# Drosophila melanogaster Cyp4ad1 (Probable cytochrome P450 4ad1)

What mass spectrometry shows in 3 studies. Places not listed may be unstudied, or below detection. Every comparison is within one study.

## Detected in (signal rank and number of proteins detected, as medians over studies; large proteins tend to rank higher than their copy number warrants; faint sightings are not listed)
  midgut | rank 220 of 1400 (1 study)
  larva | rank 2500 of 5100 (2 studies, 1700 to 3200)
  prepupa | rank 3700 of 6900 (1 study)

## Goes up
  POLγ exonuclease-deficient mtDNA mutator vs tamas wild-type control [whole third instar Drosophila melanogaster larvae]: 1.7× (n=4)